## Mus musculus Aldehyde dehydrogenase family 3 member B1 (Aldh3b1)

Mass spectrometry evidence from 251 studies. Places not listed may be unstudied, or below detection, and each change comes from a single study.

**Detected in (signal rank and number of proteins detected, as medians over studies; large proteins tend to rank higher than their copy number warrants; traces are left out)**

- blood myeloid cells [#73 of 6000 (1 study)]
- bone marrow neutrophils [#250 of 3700 (4 studies, 200 to 880)]
- liver-recruited macrophages [#370 of 4600 (1 study)]
- alveolar type 2 cells [#360 of 3700 (1 study)]
- lung neutrophils [#490 of 4000 (2 studies, 310 to 660)]
- alveolar macrophages [#500 of 4000 (1 study)]
- splenic red pulp macrophages [#690 of 6400 (1 study)]
- preosteoclasts [#660 of 5600 (1 study)]
- Hoxb8-derived neutrophils [#560 of 3900 (1 study)]
- peritoneal macrophages [#750 of 6800 (1 study)]
- gonadal adipose tissue [#760 of 6400 (1 study)]
- C2C12 myotubes [#770 of 5300 (2 studies, 370 to 1200)]
- spinal cord macrophages [#1000 of 8400 (1 study)]
- nucleus pulposus [#730 of 4300 (1 study)]
- visceral adipose tissue [#1100 of 8700 (1 study)]
- Hoxb8-derived macrophages [#860 of 5100 (2 studies, 740 to 980)]
- skin [#870 of 5100 (2 studies, 450 to 1300)]
- monocytic MDSCs [#530 of 1900 (1 study)]
- calvaria [#830 of 4600 (1 study)]
- forearm bone [#1000 of 6400 (1 study)]
- immortalized bone marrow-derived macrophages [#940 of 5400 (2 studies, 480 to 1400)]
- dorsal root ganglion macrophages [#560 of 1900 (1 study)]
- pelvis [#1000 of 6100 (1 study)]
- femur [#1100 of 6200 (1 study)]
- bone marrow-derived dendritic cells (Mus musculus with Murine coronavirus) [#720 of 2600 (1 study)]
- subcutaneous white adipose tissue [#1200 of 6100 (3 studies, 520 to 3300)]
- feces (microbial community with Mus musculus) [#420 of 750 (1 study)]
- bone marrow-derived macrophages [#910 of 3600 (13 studies, middle half 810 to 1200)]
- synovial fluid [#730 of 2000 (1 study)]
- cortex [#1400 of 6700 (1 study)]
- peritoneal exudate cells [#1200 of 4700 (1 study)]
- tendon [#880 of 2300 (1 study)]
- stomach [#1700 of 7700 (3 studies, 1200 to 3300)]
- EpH4 cells [#800 of 1800 (1 study)]
- bone marrow [#1300 of 4400 (4 studies, 780 to 1800)]
- cultured microglia [#1600 of 7000 (1 study)]
- bone marrow-derived dendritic cells [#1100 of 2900 (2 studies, 660 to 1500)]
- AML cells [#1500 of 5600 (1 study)]
- lung [#1500 of 5400 (20 studies, middle half 1100 to 1900)]
- bone marrow monocytes [#1400 of 4100 (1 study)]
- osteoclasts [#1300 of 3400 (1 study)]
- saliva [#1100 of 2700 (1 study)]
- RAW264.7 cells [#1600 of 5300 (3 studies, 1400 to 2100)]
- forebrain [#1900 of 7600 (1 study)]
- gonadal white adipocytes [#1900 of 7600 (1 study)]
- hypothalamus [#1800 of 6300 (5 studies, 1500 to 2500)]
- subcutaneous adipose tissue [#1800 of 6200 (2 studies, 1200 to 2400)]
- glomeruli [#2300 of 9700 (1 study)]
- mesangial cells [#1400 of 3500 (1 study)]
- thalamus [#2200 of 8800 (1 study)]
- cecal submucosal edema [#1100 of 2100 (1 study)]
- lineage-negative bone marrow cells [#1500 of 4000 (1 study)]
- jejunum [#2200 of 7600 (2 studies, 1300 to 3000)]
- spinal cord [#1800 of 5300 (2 studies, 1700 to 1900)]
- kidney glomerulus [#2300 of 8800 (1 study)]
- MutuDC cells [#2000 of 6400 (1 study)]
- IMG microglial cells [#2300 of 7700 (2 studies, 2200 to 2300)]
- spleen [#2200 of 7500 (9 studies, middle half 2000 to 2600)]
- microglia [#2000 of 6000 (7 studies, 1000 to 3700)]
- quadriceps muscle [#1700 of 4000 (1 study)]
- ventral tegmental area [#1600 of 3200 (1 study)]
- back skin dermis [#1200 of 1900 (1 study)]
- lung tumor [#2100 of 5500 (1 study)]
- podocytes [#2600 of 7400 (1 study)]
- sciatic nerve [#2200 of 5500 (2 studies, 1900 to 2500)]
- immortalized macrophages [#2200 of 4900 (1 study)]
- astrocytes [#2600 of 6800 (2 studies, 1600 to 3500)]
- bone marrow-derived macrophages (Mus musculus with Mycobacterium avium) [#1500 of 2100 (1 study)]
- kidney abscess (Mus musculus with Staphylococcus aureus) [#1400 of 2100 (1 study)]
- pancreatic cancer cells [#2700 of 7100 (1 study)]
- J774A.1 cells [#2500 of 5900 (1 study)]
- brain [#2500 of 6000 (21 studies, middle half 2200 to 3000)]
- adipose tissue [#2700 of 6500 (1 study)]
- colon [#3000 of 8200 (2 studies, 1800 to 4200)]
- peritoneal mast cells [#2300 of 4700 (1 study)]
- corpus callosum [#2500 of 5100 (2 studies, 2000 to 3100)]
- dorsal root ganglion [#3100 of 7900 (3 studies, 2000 to 3600)]
- BV-2 cells [#2800 of 6100 (4 studies, 970 to 4200)]
- brown adipose tissue [#2900 of 6600 (2 studies, 2200 to 3600)]
- N9 microglia [#2900 of 6300 (1 study)]
- hippocampus [#2600 of 5000 (20 studies, middle half 2400 to 2800)]
- bone marrow inflammatory monocytes [#3000 of 6700 (1 study)]
- large intestine [#3100 of 7300 (1 study)]
- skin fibroblasts [#2700 of 5400 (1 study)]
- prefrontal cortex [#2800 of 5500 (2 studies, 2200 to 3300)]
- circle of Willis [#2400 of 4000 (1 study)]
- C2C12 cells [#2900 of 6100 (2 studies, 1900 to 4000)]
- cerebral cortex [#3100 of 6500 (6 studies, 2000 to 4500)]
- epididymal white adipose tissue [#3200 of 6700 (2 studies, 2900 to 3500)]
- primary myoblasts [#3000 of 6000 (1 study)]
- striatum [#3200 of 6500 (5 studies, 2500 to 3800)]
- small intestine epithelium [#2800 of 4900 (1 study)]
- muscle stem cells [#3000 of 5900 (2 studies, 2200 to 3900)]
- glomerular endothelial cells [#2600 of 4000 (1 study)]
- glomerulus [#3500 of 7400 (2 studies, 3200 to 3900)]
- fibroblasts [#3700 of 7900 (1 study)]
- intestine [#3100 of 5300 (2 studies, 1500 to 4700)]
- pancreatic cancer organoids [#3000 of 5100 (1 study)]
- cerebellum [#3500 of 6700 (4 studies, 2500 to 4500)]
- AML12 cells [#3300 of 5800 (2 studies, 2600 to 4100)]
- ovary [#3600 of 6900 (2 studies, 2100 to 5200)]
- frontal cortex [#2900 of 4200 (1 study)]
- brain endothelial cells [#3900 of 7200 (1 study)]
- thymus [#4100 of 7900 (2 studies, 3400 to 4900)]
- liver [#3600 of 5800 (10 studies, middle half 2000 to 4900)]
- kidney tubules [#3800 of 6600 (1 study)]
- testis [#4400 of 8400 (1 study)]
- cortical astrocytes [#3900 of 6500 (1 study)]
- hepatoma cells [#4500 of 8600 (1 study)]
- liver sinusoidal endothelial cells [#4100 of 6500 (1 study)]
- nucleus accumbens [#3700 of 5400 (1 study)]
- small intestine [#4200 of 6900 (1 study)]
- mIMCD3 cells [#3800 of 5500 (1 study)]
- B cells [#4200 of 6800 (2 studies, 4100 to 4300)]
- kidney [#4900 of 9200 (2 studies, 4000 to 5900)]
- BMA3.1A7 cells [#3900 of 5500 (1 study)]
- thoracic aorta [#4700 of 7900 (1 study)]
- ileum [#4200 of 6100 (1 study)]
- spinal cord stem cell cultures [#5000 of 7700 (1 study)]
- embryonic fibroblasts [#5100 of 7900 (2 studies, 4200 to 6000)]

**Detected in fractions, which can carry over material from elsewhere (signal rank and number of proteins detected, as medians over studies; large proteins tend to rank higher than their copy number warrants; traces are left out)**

- lung, extracellular vesicles [#110 of 2600 (1 study)]
- bone marrow-derived macrophages, phagosomes [#150 of 2100 (1 study)]
- brain, myelin [#140 of 1300 (2 studies, 90 to 180)]
- splenic dendritic cells, plasma membrane [#160 of 1400 (1 study)]
- lung, integral membranes [#210 of 2200 (1 study)]
- spleen, integral membranes [#260 of 2200 (1 study)]
- brain and spinal cord, myelin [#490 of 4400 (1 study)]
- bone marrow neutrophils, neutrophil extracellular traps [#530 of 4600 (1 study)]
- bone marrow, membranes [#760 of 8500 (1 study)]
- lung, nuclear extract [#760 of 7400 (1 study)]
- urinary bladder, integral membranes [#470 of 1800 (1 study)]
- RAW264.7 cells, phagosomes [#590 of 2800 (1 study)]
- bone marrow neutrophils, neutrophil extracellular traps (Mus musculus with SFTS virus) [#760 of 4200 (1 study)]
- spinal cord, insoluble fraction [#800 of 3800 (1 study)]
- brain, membranes [#1100 of 4600 (1 study)]

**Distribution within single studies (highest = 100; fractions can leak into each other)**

- mesangial cells 100, glomerular endothelial cells 30, podocytes 13
- brain 100, liver 30, kidney 28
- lung 100, spleen 4
- BV-2 cells 100, cultured microglia 80, microglia 19
- brain 100, kidney 46, liver 34
- gonadal adipose tissue 100, stomach 63, subcutaneous white adipose tissue 62, lung 42, down to large intestine 17
- dorsal spinal cord 100, sciatic nerve 94, dorsal root ganglion 72, paw skin 29
- fractions of 4T1 cells: 2800 g pellet 100, large extracellular vesicles 74, motile vesicles 46, small extracellular vesicles 26, down to blebbisomes 13

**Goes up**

- rapamycin vs no rapamycin, both with anti-IgM + anti-CD40 + IL-4, in primary B cells from mouse lymph nodes, activated in culture: 3.9x (n=3)
- MYCi361 vs untreated, both activated, in primary B cells from mouse lymph nodes: 2.1x (n=3)
- TLR9 ligand added vs none, in wild-type B cells stimulated with anti-IgM and anti-CD40, in splenic CD23+ B cells from mice, purified and stimulated in vitro: 1.4x (n=4)
- TLR9 ligand added vs none, in Rock1 knockout B cells stimulated with anti-IgM and anti-CD40, in splenic CD23+ B cells from mice, purified and stimulated in vitro: 1.4x (n=4)
- Compound 27 Elovl1 inhibitor (5 days) vs vehicle, in cytoplasmic fraction of bone marrow cells from INR leukemic mice co-cultured with bone marrow endothelial cells: 2.3x (n=3)
- 4 weeks vs 1 week of age, in brain of C57BL/6J mice: 4.2x (n=9)
- treated vs untreated, in distal colon of mice: 1.7x (n=8)
- 8 weeks high-fat diet vs 8 weeks regular chow, in epididymal visceral white adipose tissue of mice: 3.4x (n=5)
- 4 weeks high-fat diet then 4 weeks chow vs 8 weeks regular chow, in epididymal visceral white adipose tissue of mice: 5.3x (n=5)
- remdesivir plus ivermectin vs 6 µM ivermectin alone, both infected, in mouse H2.35 liver epithelial cells: 3x (n=3)
- Lrrc58 siRNA B vs scramble siRNA, in primary hepatocytes isolated from mouse liver, cultured: 1.4x (n=5)
- 4 weeks vs 1 week of age, in kidney of C57BL/6J mice: 2.1x (n=10)
- ischemia-reperfusion injury vs sham, both on methionine-deprived diet, in kidney of male mice: 1.8x (n=3)
- Slc6a6 (TauT) knockout vs wild type, in Lin-negative leukemia stem cells sorted from spleens of leukemic mice: 9.3x (n=5)
- CDAHFD vs regular chow, in liver of mice: 1.8x (n=6)
- CCl4 vs olive oil control, in liver of male C57BL/6 mice: 1.5x (n=3)
- hepatocyte-specific Atg7 knockout vs control, in cytoplasmic fraction of livers from 3-month-old C57BL/6 mice: 2.7x
- 32 °C vs 37 °C, both in 350 mOsm/l medium, in quiescent primary lung fibroblasts from mice, grown to confluence in culture: 1.4x (n=2)
- day 21 vs day 7 of osteogenic differentiation, in matrix vesicles isolated from extracellular matrix of MC3T3-E1 mouse osteoblast cultures: 1.9x (n=3)
- osmotic stress (sucrose 450 mosm/L, 24 h) vs control medium, both mock transfected, in mouse embryonic fibroblast (MEF) cells: 1.7x (n=5)
- tirapazamine-resistant subline (kept in 5 µM tirapazamine) vs parental line, in mouse MH22a hepatoma cells: 3.5x (n=3)
- cerulein-induced acute pancreatitis vs sham, in pancreas of mice: 2.3x (n=6)
- beta-cell Vps41 knockout vs floxed control, in pancreatic islets of female mice: 5.7x (n=3)
- treated vs untreated, in proximal colon of mice: 1.6x (n=8)
- Pkp2 conditional knockout vs control, in right ventricle of mice: 2x (n=5)
- imiquimod with vehicle gel vs vehicle gel only, in back skin of adult mice: 2.5x (n=6)
- 4 weeks vs 1 week of age, in spleen of C57BL/6J mice: 1.5x (n=10)
- Stra8-Cre Rnu11 (U11 snRNA) knockout vs control, in testes of postnatal day 14 mice: 1.5x (n=3)

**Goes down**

- LPS + IL-4 stimulation vs naive, in primary B cells from mouse lymph nodes, activated in culture: 7.5x (n=3)
- activated vs naive, in primary B cells from mouse lymph nodes: 5.5x (n=3)
- LPS and IL-4 (24 h) vs naive, in CD19+ B cells sorted from lymph nodes of adult C57BL/6 mice: 2.4x (n=3)
- anti-CD40 + IL-4 (40 h) vs naive, in B cells purified from lymph nodes of adult C57BL/6 mice: 1.5x (n=3)
- anti-IgM + anti-CD40 (40 h) vs naive, in B cells purified from lymph nodes of adult C57BL/6 mice: 1.8x (n=3)
- anti-IgM + anti-CD40 + IL-4 (40 h) vs naive, in B cells purified from lymph nodes of adult C57BL/6 mice: 2.5x (n=3)
- anti-IgM + IL-4 (40 h) vs naive, in B cells purified from lymph nodes of adult C57BL/6 mice: 1.7x (n=3)
- Candida albicans infection (5 days) vs PBS injection, in flow-sorted bone marrow neutrophils of adult mice: 1.6x (n=3)
- T-cadherin siRNA vs control siRNA, in C2C12 mouse myotubes: 1.6x (n=4)
- sorafenib vs DMSO, in C2C12 mouse myotubes: 3.1x (n=3)
- Acly shRNA knockdown vs control, in mouse C3H10T1/2 cells: 3.7x (n=3)
- wild-type C. rodentium-attached cells (6 dpi) vs uninfected, in EpCAM+ colonic epithelial cells sorted from distal colon of C57BL/6 mice: 1.6x (n=3)
- CRM12 C. rodentium-attached cells (6 dpi) vs uninfected, in EpCAM+ colonic epithelial cells sorted from distal colon of C57BL/6 mice: 1.7x (n=3)
- LPS (6 h) vs untreated, in MARCKS knockout cells, in immortalized mouse macrophages with CRISPR MARCKS knockout: 1.7x (n=3)
- AML1-ETO-driven vs MLL-AF9-driven leukemia, in leukemia stem cell-enriched GFP+Kit+ bone marrow cells from mice transplanted with LSK cells transduced with an oncogene: 2.2x (n=4)
- advanced NASH (fibrotic) vs normal, in liver of mice: 1.8x (n=8)
- bleomycin vs saline, in Vcan heterozygous mice, in lung tissue of mice: 1.7x (n=3)
- cligosiban vs vehicle gel, both with imiquimod, in back skin of adult mice: 1.6x (n=6)
- anti-IL-17RA antibody vs vehicle gel, both with imiquimod, in back skin of adult mice: 1.6x (n=6)

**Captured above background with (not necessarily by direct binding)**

- PSD95-TurboID in stratum oriens vs control TurboID, in biotinylated proteins captured from hippocampal CA1 of mice: 2.3x (n=4)
- hydroxylamine-treated vs no-hydroxylamine control, untreated cells, in acyl-biotin exchange pull-downs from immortalized mouse bone marrow-derived macrophages: 21x (n=3)
- hydroxylamine-treated vs no-hydroxylamine control, LPS-stimulated cells, in acyl-biotin exchange pull-downs from immortalized mouse bone marrow-derived macrophages: 17x (n=3)

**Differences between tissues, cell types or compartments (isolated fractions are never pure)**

- MoVes vs small EVs, in extracellular vesicles from mouse 4T1 breast cancer cells: 2x higher (n=3)
- MoVes vs large EVs, in extracellular vesicles from mouse 4T1 breast cancer cells: 1.8x lower (n=3)
- CD11b-high vs CD11b-low precursors, both from control mice, in Mus musculus bone marrow monocytes: 1.8x higher (n=4)
- isolated brain endothelial cells vs full brain tissue, in Mus musculus: 2.8x lower (n=4)
- kidney vs brain, in Mus musculus: 3.7x lower (n=2)
- kidney vs brain, in Mus musculus: 2.2x lower (n=2)
- liver vs brain, in Mus musculus: 3.3x lower (n=2)
- liver vs brain, in Mus musculus: 3x lower (n=2)
- lung vs kidney, in Mus musculus: quantified only in lung (n=3)
- lung vs liver, ZT7, in Mus musculus nuclear extract: quantified only in Lung ZT7 (n=3)
- mesangial cells vs endothelial cells, in Mus musculus: 3.2x higher (n=5)
- sorted mast cells vs total peritoneal exudate cells, in Mus musculus: 2.9x lower (n=6)
- pDC vs cDC1, in Mus musculus: 2x higher (n=4)
- pDC vs cDC2, in Mus musculus: 1.9x higher (n=4)
- podocytes vs endothelial cells, in Mus musculus: 2.3x lower (n=5)